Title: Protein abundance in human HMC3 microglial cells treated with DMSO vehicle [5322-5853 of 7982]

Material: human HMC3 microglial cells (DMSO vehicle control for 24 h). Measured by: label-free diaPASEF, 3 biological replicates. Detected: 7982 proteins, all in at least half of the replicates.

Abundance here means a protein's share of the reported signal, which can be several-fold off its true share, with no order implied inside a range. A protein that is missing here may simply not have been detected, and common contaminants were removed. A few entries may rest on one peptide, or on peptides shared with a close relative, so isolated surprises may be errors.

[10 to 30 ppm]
Alpha-aminoadipic semialdehyde synthase, mitochondrial (AASS); 4-aminobutyrate aminotransferase, mitochondrial (ABAT); Phospholipid-transporting ATPase ABCA7 (ABCA7); Mitochondrial potassium channel ATP-binding subunit (ABCB8); ATP-binding cassette sub-family D member 1 (ABCD1); Alpha/beta hydrolase domain-containing protein 17B (ABHD17B); Monoacylglycerol lipase ABHD6 (ABHD6); BRCA1-A complex subunit Abraxas 1 (ABRAXAS1); Acetyl-CoA carboxylase 1 (ACACA); Malonate--CoA ligase ACSF3, mitochondrial (ACSF3); Actin-related protein 8 (ACTR8); Acylphosphatase-1 (ACYP1); A disintegrin and metalloproteinase with thrombospondin motifs 1 (ADAMTS1); A disintegrin and metalloproteinase with thrombospondin motifs 2 (ADAMTS2); Double-stranded RNA-specific editase 1 (ADARB1); AFG2-interacting ribosome maturation factor (AIRIM); Dol-P-Man:Man(5)GlcNAc(2)-PP-Dol alpha-1,3-mannosyltransferase (ALG3); Nucleic acid dioxygenase ALKBH1 (ALKBH1); Amphoterin-induced protein 2 (AMIGO2); Angiomotin (AMOT/AMOTL1); Anaphase-promoting complex subunit 5 (ANAPC5); Ankyrin repeat domain-containing protein 13D (ANKRD13D/ANKRD13A); Serine/threonine-protein phosphatase 6 regulatory ankyrin repeat subunit A (ANKRD28); Ankyrin repeat domain-containing protein 54 (ANKRD54); Anthrax toxin receptor 1 (ANTXR1).
Anthrax toxin receptor 2 (ANTXR2); AP-1 complex-associated regulatory protein (AP1AR); AP-4 complex subunit sigma-1 (AP4S1); Amyloid beta precursor protein binding family B member 2 (APBB2); Protein APCDD1-like (APCDD1L); Rho GTPase-activating protein 11A (ARHGAP11A); Rho guanine nucleotide exchange factor 10 (ARHGEF10); Rho guanine nucleotide exchange factor 18 (ARHGEF18); Armadillo repeat-containing protein 8 (ARMC8); Armadillo repeat-containing X-linked protein 2 (ARMCX2); Armadillo repeat-containing X-linked protein 4 (ARMCX4); Arsenite methyltransferase (AS3MT); Ankyrin repeat and SOCS box protein 3 (ASB3); Histone chaperone ASF1B (ASF1B); Cyclic AMP-dependent transcription factor ATF-1 (ATF1); Cyclic AMP-dependent transcription factor ATF-6 alpha (ATF6); Ubiquitin-like modifier-activating enzyme ATG7 (ATG7); Phospholipid-transporting ATPase IF (ATP11B); V-type proton ATPase subunit d 2 (ATP6V0D2); Ataxin-3 (ATXN3); N-acetyllactosaminide beta-1,3-N-acetylglucosaminyltransferase 2 (B3GNT2); Beta-1,4-galactosyltransferase 3 (B4GALT3); Ubiquitin carboxyl-terminal hydrolase BAP1 (BAP1); BRCA1-associated RING domain protein 1 (BARD1); Breast cancer anti-estrogen resistance protein 1 (BCAR1).
2-oxoisovalerate dehydrogenase subunit beta, mitochondrial (BCKDHB); Baculoviral IAP repeat-containing protein 2 (BIRC2); Biogenesis of lysosome-related organelles complex 1 subunit 6 (BLOC1S6); Golgin-45 (BLZF1); Polycomb complex protein BMI-1 (BMI1/PCGF2); Bone morphogenetic protein receptor type-1A (BMPR1A); BLOC-1-related complex subunit 7 (BORCS7); BLOC-1-related complex subunit 8 (BORCS8); Mitotic checkpoint serine/threonine-protein kinase BUB1 beta (BUB1B); Uncharacterized protein C14orf119 (C14orf119); Uncharacterized protein C2orf72 (C2orf72); Uncharacterized protein C3orf38 (C3orf38); Uncharacterized protein C6orf136 (C6orf136); Carbonic anhydrase 5B, mitochondrial (CA5B); Calcium-binding protein 39 (CAB39); Caskin-2 (CASKIN2); Caspase-7 (CASP7); Coiled-coil and C2 domain-containing protein 1B (CC2D1B); Coiled-coil domain-containing protein 106 (CCDC106); Coiled-coil domain-containing protein 117 (CCDC117); Coiled-coil domain-containing protein 14 (CCDC14); Coiled-coil domain-containing protein 167 (CCDC167); Coiled-coil domain-containing protein 169 (CCDC169); Coiled-coil domain-containing protein 8 (CCDC8); Coiled-coil domain-containing protein 97 (CCDC97).
Cyclin-H (CCNH); Cell cycle progression protein 1 (CCPG1); Cell division cycle protein 23 homolog (CDC23); Cell division cycle-associated protein 7 (CDCA7); Cadherin-13 (CDH13); Cyclin-dependent kinase 16 (CDK16); CDK5 regulatory subunit-associated protein 2 (CDK5RAP2); Protein CEBPZOS (CEBPZOS); Centromere protein X (CENPX); Centrosomal protein 43 (CEP43); Centrosomal protein of 78 kDa (CEP78); Ceramide synthase 1 (CERS1); Ceramide synthase 5 (CERS5); Centrin-3 (CETN3); Serine/threonine-protein kinase Chk1 (CHEK1); Rab proteins geranylgeranyltransferase component A 1 (CHM/CHML); Carbohydrate sulfotransferase 3 (CHST3); Protein Churchill (CHURC1); Chemokine-like factor (CKLF); Claudin-3 (CLDN3); Metal transporter CNNM2 (CNNM2); CCR4-NOT transcription complex subunit 6-like (CNOT6L); 2-methoxy-6-polyprenyl-1,4-benzoquinol methylase, mitochondrial (COQ5); Ubiquinone biosynthesis monooxygenase COQ6, mitochondrial (COQ6); NADPH-dependent 3-demethoxyubiquinone 3-hydroxylase, mitochondrial (COQ7).
Coronin-1A (CORO1A); Cytochrome c oxidase assembly protein COX11, mitochondrial (COX11); Copine-7 (CPNE7); Cysteine-rich PDZ-binding protein (CRIPT); CREB-regulated transcription coactivator 3 (CRTC3); Quinone oxidoreductase-like protein 1 (CRYZL1); Casein kinase I isoform gamma-1 (CSNK1G1); CTP synthase 2 (CTPS2); Pro-cathepsin H (CTSH); Cysteine and histidine-rich protein 1 (CYHR1); Cysteine-rich and transmembrane domain-containing protein 1 (CYSTM1); DET1- and DDB1-associated protein 1 (DDA1); Protein DDI1 homolog 2 (DDI2); ATP-dependent DNA helicase DDX31 (DDX31); Deformed epidermal autoregulatory factor 1 homolog (DEAF1); DENN domain-containing protein 10 (DENND10); DENN domain-containing protein 4C (DENND4C); Diacylglycerol kinase epsilon (DGKE); Deoxyhypusine synthase (DHPS); Probable ATP-dependent RNA helicase DHX40 (DHX40); Putative ATP-dependent RNA helicase DHX57 (DHX57); Protein diaphanous homolog 3 (DIAPH3); Disco-interacting protein 2 homolog B (DIP2B); Dynein axonemal heavy chain 1 (DNAH1); Dynein axonemal heavy chain 17 (DNAH17).
DnaJ homolog subfamily C member 14 (DNAJC14); Dolichyldiphosphatase 1 (DOLPP1); Dipeptidyl peptidase 9 (DPP9); Probable C-mannosyltransferase DPY19L4 (DPY19L4); Dr1-associated corepressor (DRAP1); Ribonuclease 3 (DROSHA); Dermatan-sulfate epimerase (DSE); Dystrobrevin beta (DTNB/DTNA); Dysbindin (DTNBP1); Dual specificity protein phosphatase 14 (DUSP14); Cytoplasmic dynein 2 heavy chain 1 (DYNC2H1); ELL-associated factor 1 (EAF1); Interleukin-27 subunit beta (EBI3); EGF-containing fibulin-like extracellular matrix protein 2 (EFEMP2); Early growth response protein 1 (EGR1); EH domain-containing protein 3 (EHD3); eIF-2-alpha kinase GCN2 (EIF2AK4); ELMO domain-containing protein 2 (ELMOD2); Elongin-A2 (ELOA2); EMILIN-3 (EMILIN3); Exocyst complex component 8 (EXOC8); Exostosin-like 3 (EXTL3); FAS-associated death domain protein (FADD); Fumarylacetoacetase (FAH); Protein FAM185A (FAM185A).
Protein FAM53C (FAM53C); Leucine repeat adapter protein 25 (FAM89B); Fanconi anemia group A protein (FANCA); FERM, ARHGEF and pleckstrin domain-containing protein 2 (FARP2); F-box only protein 22 (FBXO22); Fer-1-like protein 4 (FER1L4); FAD synthase (FLAD1); FLYWCH family member 2 (FLYWCH2); Protein FMC1 homolog (FMC1); Formin-like protein 1 (FMNL1); FERM domain-containing protein 6 (FRMD6); Fibroblast growth factor receptor substrate 2 (FRS2); tRNA (cytidine(32)/guanosine(34)-2'-O)-methyltransferase (FTSJ1); Tissue alpha-L-fucosidase (FUCA1); FYVE and coiled-coil domain-containing protein 1 (FYCO1); GA-binding protein subunit beta-1 (GABPB1); N-acetylgalactosamine-6-sulfatase (GALNS); Polypeptide N-acetylgalactosaminyltransferase 10 (GALNT10); Polypeptide N-acetylgalactosaminyltransferase 14 (GALNT14); Intron Large complex component GCFC2 (GCFC2); Ganglioside-induced differentiation-associated protein 2 (GDAP2); GDNF family receptor alpha-1 (GFRA1); ADP-ribosylation factor-binding protein GGA1 (GGA1); Glucosamine-6-phosphate deaminase 1 (GNPDA1); GPN-loop GTPase 3 (GPN3).
Golgi pH regulator A (GPR89A/GPR89B); Glutathione peroxidase 7 (GPX7); Growth factor receptor-bound protein 7 (GRB7); General transcription factor IIH subunit 4 (GTF2H4); General transcription factor IIH subunit 5 (GTF2H5); General transcription factor II-I repeat domain-containing protein 1 (GTF2IRD1); 5-taurinomethyluridine-[tRNA] synthase subunit GTPB3, mitochondrial (GTPBP3); GTP-binding protein 8 (GTPBP8); Serine/threonine-protein kinase haspin (HASPIN); HAUS augmin-like complex subunit 7 (HAUS7); HEAT repeat-containing protein 5B (HEATR5B); Heme-binding protein 2 (HEBP2); Probable E3 ubiquitin-protein ligase HERC4 (HERC4); Hereditary hemochromatosis protein (HFE); Hypoxia-inducible factor 1-alpha (HIF1A); Protein Hikeshi (HIKESHI); HMG domain-containing protein 4 (HMGXB4); Histamine H1 receptor (HRH1); 3-keto-steroid reductase/17-beta-hydroxysteroid dehydrogenase 7 (HSD17B7); Huntingtin (HTT); Little elongation complex subunit 2 (ICE2); Gamma-interferon-inducible protein 16 (IFI16); Interferon alpha/beta receptor 1 (IFNAR1); Intraflagellar transport protein 27 homolog (IFT27); Zinc finger protein Pegasus (IKZF5).
Interleukin-13 receptor subunit alpha-1 (IL13RA1); Interleukin-1 receptor accessory protein (IL1RAP); Inhibitor of growth protein 2 (ING2); Integrator complex subunit 2 (INTS2); Integrator complex subunit 6-like (INTS6L/INTS6); IQCJ-SCHIP1 readthrough transcript protein (IQCJ-SCHIP1/SCHIP1); Insulin receptor substrate 2 (IRS2); KICSTOR complex protein ITFG2 (ITFG2); Inositol-trisphosphate 3-kinase A (ITPKA); Influenza virus NS1A-binding protein (IVNS1ABP); E3 ubiquitin-protein ligase Jade-2 (JADE2); Junctional adhesion molecule B (JAM2); Junction-mediating and -regulatory protein (JMY); Transcription factor JunB (JUNB); Histone acetyltransferase KAT2A (KAT2A); Histone acetyltransferase KAT5 (KAT5); E3 ubiquitin-protein ligase KCMF1 (KCMF1); ATP-sensitive inward rectifier potassium channel 8 (KCNJ8); Lysine-specific demethylase 5A (KDM5A); Lysine-specific demethylase 5C (KDM5C); KH homology domain-containing protein 4 (KHDC4); Uncharacterized protein KIAA1143 (KIAA1143); Uncharacterized protein KIAA1671 (KIAA1671); Kinesin-like protein KIF15 (KIF15); Kinesin-like protein KIF24 (KIF24).
Histone-lysine N-methyltransferase 2B (KMT2B); Krev interaction trapped protein 1 (KRIT1); Laminin subunit alpha-5 (LAMA5); Lysosomal-associated transmembrane protein 4A (LAPTM4A); LIM domain-containing protein 1 (LIMD1); LIM domain-containing protein 2 (LIMD2/LIMA1); LLGL scribble cell polarity complex component 2 (LLGL2); G-protein coupled receptor-associated protein LMBRD2 (LMBRD2); Low-density lipoprotein receptor-related protein 12 (LRP12); Leucine-rich repeat-containing protein 3 (LRRC3); Volume-regulated anion channel subunit LRRC8D (LRRC8D); Lipolysis-stimulated lipoprotein receptor (LSR); Leucine zipper putative tumor suppressor 1 (LZTS1); Mitotic spindle assembly checkpoint protein MAD2A (MAD2L1); Membrane-associated guanylate kinase, WW and PDZ domain-containing protein 1 (MAGI1); MAM domain-containing protein 2 (MAMDC2); Mitogen-activated protein kinase kinase kinase 11 (MAP3K11); Mitogen-activated protein kinase kinase kinase 20 (MAP3K20); Mitogen-activated protein kinase kinase kinase kinase 3 (MAP4K3); Mitogen-activated protein kinase kinase kinase kinase 5 (MAP4K5); Target of rapamycin complex 2 subunit MAPKAP1 (MAPKAP1); Methionine--tRNA ligase, mitochondrial (MARS2); Matrilin-2 (MATN2); MAP3K12-binding inhibitory protein 1 (MBIP); Methylmalonyl-CoA epimerase, mitochondrial (MCEE).
Mitochondrial calcium uniporter regulator 1 (MCUR1); Nuclear protein MDM1 (MDM1); N(6)-adenosine-methyltransferase non-catalytic subunit METTL14 (METTL14); Methyltransferase-like 26 (METTL26); Lysosomal dipeptide transporter MFSD1 (MFSD1); [F-actin]-monooxygenase MICAL1 (MICAL1); MIF4G domain-containing protein (MIF4GD); Mitoguardin 2 (MIGA2); Misshapen-like kinase 1 (MINK1); Protein AF-9 (MLLT3); Matrix metalloproteinase-28 (MMP28); Methylthioribose-1-phosphate isomerase (MRI1); Large ribosomal subunit protein bL20m (MRPL20); Small ribosomal subunit protein uS10m (MRPS10); Myocardin-related transcription factor A (MRTFA/MRTFB); ATP synthase F(0) complex subunit a (MT-ATP6); NADH-ubiquinone oxidoreductase chain 5 (MT-ND5); Metallothionein-1X (MT1X); Methionyl-tRNA formyltransferase, mitochondrial (MTFMT); Mitochondrial fission regulator 2 (MTFR2); Phosphatidylinositol-3-phosphate phosphatase MTMR1 (MTMR1); Phosphatidylinositol-3,5-bisphosphate 3-phosphatase MTMR2 (MTMR2); Poly(A) RNA polymerase, mitochondrial (MTPAP); Mitochondrial transcription rescue factor 1 (MTRES1); Myosin light chain kinase 3 (MYLK3).
Unconventional myosin-Vc (MYO5C/MYO5A); Unconventional myosin-VI (MYO6); N-alpha-acetyltransferase 20 (NAA20); NAC-alpha domain-containing protein 1 (NACAD); H/ACA ribonucleoprotein complex non-core subunit NAF1 (NAF1); Nck-associated protein 5-like (NCKAP5L); Nuclear receptor coactivator 3 (NCOA3); Neurofibromin (NF1); Nuclear factor of activated T-cells, cytoplasmic 3 (NFATC3); Nuclear factor interleukin-3-regulated protein (NFIL3); Nuclear factor NF-kappa-B p100 subunit (NFKB2); Nuclear transcription factor Y subunit alpha (NFYA); Peptide-N(4)-(N-acetyl-beta-glucosaminyl)asparagine amidase (NGLY1); Non-homologous end-joining factor 1 (NHEJ1); NHL repeat-containing protein 3 (NHLRC3); Ninjurin-1 (NINJ1); Glycylpeptide N-tetradecanoyltransferase 2 (NMT2/NMT1); Nucleolar protein 3 (NOL3); Nuclear receptor subfamily 2 group C member 1 (NR2C1); Nuclear receptor subfamily 2 group F member 6 (NR2F6); Nuclear receptor-binding factor 2 (NRBF2); Nardilysin (NRDC); Tudor-interacting repair regulator protein (NUDT16L1); Bis(5'-nucleosyl)-tetraphosphatase [asymmetrical] (NUDT2); Diphosphoinositol polyphosphate phosphohydrolase 2 (NUDT4).
Mitochondrial coenzyme A diphosphatase NUDT8 (NUDT8); ADP-ribose glycohydrolase OARD1 (OARD1); Centriole and centriolar satellite protein OFD1 (OFD1); Metalloendopeptidase OMA1, mitochondrial (OMA1); Origin recognition complex subunit 1 (ORC1); Origin recognition complex subunit 4 (ORC4); Oxysterol-binding protein-related protein 5 (OSBPL5); Ubiquitin thioesterase otulin (OTULIN); Transmembrane prolyl 4-hydroxylase (P4HTM); ATPase PAAT (PAAT); Partitioning defective 6 homolog gamma (PARD6G/PARD6B); Poly(ADP-ribose) glycohydrolase (PARG); Presenilin-associated rhomboid-like protein, mitochondrial (PARL); Protein mono-ADP-ribosyltransferase PARP16 (PARP16); Probable proline--tRNA ligase, mitochondrial (PARS2); PAX-interacting protein 1 (PAXIP1); Polycomb group RING finger protein 2 (PCGF2); mRNA (2'-O-methyladenosine-N(6)-)-methyltransferase (PCIF1); Pecanex-like protein 3 (PCNX3); Retinal rod rhodopsin-sensitive cGMP 3',5'-cyclic phosphodiesterase subunit delta (PDE6D); All trans-polyprenyl-diphosphate synthase PDSS2 (PDSS2); Chronophin (PDXP); PDZ domain-containing protein 8 (PDZD8); Peroxisomal trans-2-enoyl-CoA reductase (PECR); Retrotransposon-derived protein PEG10 (PEG10).
Protein PET117 homolog, mitochondrial (PET117); Peroxisomal ATPase PEX1 (PEX1); PHD finger protein 19 (PHF19); Pleckstrin homology-like domain family A member 2 (PHLDA2); Protein PIMREG (PIMREG); 1-phosphatidylinositol 4,5-bisphosphate phosphodiesterase delta-3 (PLCD3); Pleckstrin homology domain-containing family O member 2 (PLEKHO2); Polyisoprenoid diphosphate/phosphate phosphohydrolase PLPP6 (PLPP6); Plexin-A2 (PLXNA2); Xaa-Arg dipeptidase (PM20D2); Calcium-independent phospholipase A2-gamma (PNPLA8); DNA polymerase delta subunit 2 (POLD2); DNA-directed RNA polymerase III subunit RPC1 (POLR3A); DNA-directed RNA polymerase III subunit RPC4 (POLR3D); Protein O-mannosyl-transferase 1 (POMT1); POU domain, class 2, transcription factor 1 (POU2F1); Protein phosphatase 1 regulatory subunit 35 (PPP1R35); Neurabin-1 (PPP1R9A); Serine/threonine-protein phosphatase 2A 56 kDa regulatory subunit gamma isoform (PPP2R5C/PPP2R5D); Serine/threonine-protein phosphatase 6 catalytic subunit (PPP6C); Serine/threonine-protein phosphatase 6 regulatory subunit 2 (PPP6R2); Proline-rich protein PRCC (PRCC); Prolyl endopeptidase (PREP); Prolyl endopeptidase-like (PREPL); Protein arginine N-methyltransferase 2 (PRMT2).
Proline-rich protein 12 (PRR12); PSME3-interacting protein (PSME3IP1); Proline/serine-rich coiled-coil protein 1 (PSRC1); Protein tyrosine phosphatase type IVA 2 (PTP4A2/PTP4A1); Tyrosine-protein phosphatase non-receptor type 23 (PTPN23); Tyrosine-protein phosphatase non-receptor type 3 (PTPN3); Pentraxin-related protein PTX3 (PTX3); Peroxisomal membrane protein 4 (PXMP4); Glutamyl-tRNA(Gln) amidotransferase subunit A, mitochondrial (QRSL1); R3H domain-containing protein 4 (R3HDM4); Ras-related protein Rab-4B (RAB4B); Ras-related protein Rab-9B (RAB9B); Rab GTPase-binding effector protein 1 (RABEP1); Rab-like protein 6 (RABL6); Ras-associated and pleckstrin homology domains-containing protein 1 (RAPH1); Ras GTPase-activating protein 1 (RASA1); Ras GTPase-activating protein 3 (RASA3); Ras GTPase-activating protein nGAP (RASAL2); Ras association domain-containing protein 8 (RASSF8); Serine hydrolase RBBP9 (RBBP9); Retinoblastoma-like protein 1 (RBL1); RNA binding motif protein, X-linked-like-1 (RBMXL1); Receptor expression-enhancing protein 3 (REEP3); Receptor expression-enhancing protein 4 (REEP4); Arginine-glutamic acid dipeptide repeats protein (RERE).
DNA-binding protein RFX5 (RFX5); Rhomboid-related protein 4 (RHBDD1); Rhomboid domain-containing protein 2 (RHBDD2); Rho-related BTB domain-containing protein 3 (RHOBTB3); Guanine nucleotide exchange factor subunit RIC1 (RIC1); Rapamycin-insensitive companion of mTOR (RICTOR); Zinc finger protein Rlf (RLF); RecQ-mediated genome instability protein 1 (RMI1); E3 ubiquitin-protein transferase RMND5A (RMND5A); E3 ubiquitin-protein ligase RNF138 (RNF138); E3 ubiquitin-protein ligase RNF149 (RNF149); E3 ubiquitin-protein ligase RNF168 (RNF168); E3 ubiquitin-protein ligase RNF170 (RNF170); E3 ubiquitin-protein ligase RNF213 (RNF213); RING finger protein 214 (RNF214); E3 ubiquitin-protein ligase RNF25 (RNF25); Rho-associated protein kinase 1 (ROCK1); Tyrosine-protein kinase transmembrane receptor ROR2 (ROR2); Retinitis pigmentosa 9 protein (RP9); RPA-interacting protein (RPAIN); Ribosomal protein uL3-like (RPL3L); Lysine-specific demethylase 9 (RSBN1); Lysine-specific demethylase RSBN1L (RSBN1L); DNA-binding protein SATB2 (SATB2); Sterol regulatory element-binding protein cleavage-activating protein (SCAP).
Scavenger receptor class B member 1 (SCARB1); Stearoyl-CoA desaturase (SCD); Epimerase family protein SDR39U1 (SDR39U1); Selenoprotein K (SELENOK); Semaphorin-4B (SEMA4B); Septin-5 (SEPTIN5); Beta-sarcoglycan (SGCB); Small glutamine-rich tetratricopeptide repeat-containing protein beta (SGTB); Adapter SH3BGRL (SH3BGRL); SH3 domain-containing kinase-binding protein 1 (SH3KBP1); Sharpin (SHARPIN); SH2 domain-containing adapter protein B (SHB); NAD-dependent protein deacetylase sirtuin-2 (SIRT2); Solute carrier family 23 member 2 (SLC23A2); Mitochondrial outer membrane protein SLC25A46 (SLC25A46); Neutral amino acid transporter 9 (SLC38A9); Equilibrative nucleobase transporter 1 (SLC43A3); Probable RNA polymerase II nuclear localization protein SLC7A6OS (SLC7A6OS); Mothers against decapentaplegic homolog 1 (SMAD1/SMAD5); Telomerase-binding protein EST1A (SMG6); Nonsense-mediated mRNA decay factor SMG8 (SMG8); E3 ubiquitin-protein ligase SMURF2 (SMURF2/SMURF1); U11/U12 small nuclear ribonucleoprotein 25 kDa protein (SNRNP25); Sorting nexin-24 (SNX24); Sorting nexin-8 (SNX8).
Sp110 nuclear body protein (SP110); Spartin (SPART); SPRY domain-containing protein 4 (SPRYD4); SLIT-ROBO Rho GTPase-activating protein 2 (SRGAP2); Protein phosphatase Slingshot homolog 3 (SSH3); Microtubule nucleation factor SSNA1 (SSNA1); Type 2 lactosamine alpha-2,3-sialyltransferase (ST3GAL6); Surfeit locus protein 2 (SURF2); Synergin gamma (SYNRG); Transcription initiation factor TFIID subunit 2 (TAF2); Transcription initiation factor TFIID subunit 3 (TAF3); Protein TANC2 (TANC2); Tubulin-specific chaperone C (TBCC); TRPM8 channel-associated factor 2 (TCAF2); Transcription elongation factor A protein 2 (TCEA2); Tyrosyl-DNA phosphodiesterase 1 (TDP1); Transcriptional enhancer factor TEF-3 (TEAD4); Transcription elongation factor, mitochondrial (TEFM); Telomere length regulation protein TEL2 homolog (TELO2); Teneurin-3 (TENM3); Transcription factor AP-2 gamma (TFAP2C); Transforming growth factor beta-1 proprotein (TGFB1); Trimethylguanosine synthase (TGS1); Mitochondrial import inner membrane translocase subunit Tim21 (TIMM21); Transketolase-like protein 2 (TKTL2).
Transmembrane 7 superfamily member 3 (TM7SF3); Transmembrane and coiled-coil domains protein 1 (TMCC1); Protein TMED8 (TMED8); Transmembrane protein 120B (TMEM120B); Transmembrane protein 161B (TMEM161B); Transmembrane protein 168 (TMEM168); Transmembrane protein 184C (TMEM184C); Transmembrane protein 41A (TMEM41A); Transmembrane protein 51 (TMEM51); Transmembrane protein 59 (TMEM59); Mechanosensitive cation channel TMEM63A (TMEM63A); Poly [ADP-ribose] polymerase tankyrase-1 (TNKS); TOM1-like protein 1 (TOM1L1); Mitochondrial import receptor subunit TOM40B (TOMM40L); Tripeptidyl-peptidase 2 (TPP2); Taperin (TPRN); TNF receptor-associated factor 2 (TRAF2); Translocating chain-associated membrane protein 2 (TRAM2); Trafficking protein particle complex subunit 8 (TRAPPC8); E3 ubiquitin-protein ligase TRIM11 (TRIM11); Tripartite motif-containing protein 14 (TRIM14); Tripartite motif-containing protein 44 (TRIM44); CCA tRNA nucleotidyltransferase 1, mitochondrial (TRNT1); Short transient receptor potential channel 4-associated protein (TRPC4AP); Transient receptor potential cation channel subfamily M member 7 (TRPM7).
Hamartin (TSC1); TSC22 domain family protein 2 (TSC22D2); tRNA-splicing endonuclease subunit Sen34 (TSEN34); tRNA-splicing endonuclease subunit Sen54 (TSEN54); Testis-specific Y-encoded-like protein 4 (TSPYL4); Tetratricopeptide repeat protein 13 (TTC13); Tetratricopeptide repeat protein 4 (TTC4); Dual specificity protein kinase TTK (TTK); Alpha-tocopherol transfer protein-like (TTPAL); Tubby-related protein 3 (TULP3); Thioredoxin-like protein 4B (TXNL4B); Ubiquitin-conjugating enzyme E2 R2 (UBE2R2); Ubiquitin conjugation factor E4 B (UBE4B); E3 ubiquitin-protein ligase UBR1 (UBR1); RING finger protein unkempt homolog (UNK); Ubiquinol-cytochrome c reductase complex assembly factor 6 (UQCC6); Ubiquitin carboxyl-terminal hydrolase 1 (USP1); Ubiquitin carboxyl-terminal hydrolase 24 (USP24); Ubiquitin carboxyl-terminal hydrolase 4 (USP4/USP15); Ubiquitin carboxyl-terminal hydrolase 48 (USP48); Vesicle-associated membrane protein 5 (VAMP5); Vang-like protein 1 (VANGL1); Guanine nucleotide exchange factor VAV2 (VAV2); Vascular endothelial zinc finger 1 (VEZF1); Vacuolar protein sorting-associated protein 11 homolog (VPS11).
Vacuolar protein sorting-associated protein 18 homolog (VPS18); Vacuolar protein-sorting-associated protein 25 (VPS25); Vacuolar protein sorting-associated protein 33B (VPS33B); Vacuolar protein sorting-associated protein 37A (VPS37A); Vam6/Vps39-like protein (VPS39); Syndetin (VPS50); Vacuolar protein sorting-associated protein 51 homolog (VPS51); Vacuolar protein sorting-associated protein 53 homolog (VPS53); Tryptophan--tRNA ligase, mitochondrial (WARS2); Actin nucleation-promoting factor WASL (WASL); WD repeat-containing protein 41 (WDR41); WD repeat-containing protein 81 (WDR81); WD repeat-containing protein 91 (WDR91); WAS/WASL-interacting protein family member 2 (WIPF2); NEDD4-like E3 ubiquitin-protein ligase WWP2 (WWP2); Solute carrier family 53 member 1 (XPR1); Endoribonuclease YbeY (YBEY); Protein yippee-like 5 (YPEL5); Transcriptional regulator Kaiso (ZBTB33); Zinc finger and BTB domain-containing protein 48 (ZBTB48); Zinc finger X-chromosomal protein (ZFX); Zinc fingers and homeoboxes protein 3 (ZHX3); Zinc finger MYM-type protein 1 (ZMYM1); Zinc finger MYND domain-containing protein 11 (ZMYND11); Zinc finger protein 217 (ZNF217).
Zinc finger protein 280D (ZNF280D/ZNF280C); Zinc finger protein 330 (ZNF330); Zinc finger protein 362 (ZNF362); Zinc finger protein 581 (ZNF581); Zinc finger protein 646 (ZNF646); Zinc finger protein 655 (ZNF655); Zinc finger HIT domain-containing protein 3 (ZNHIT3).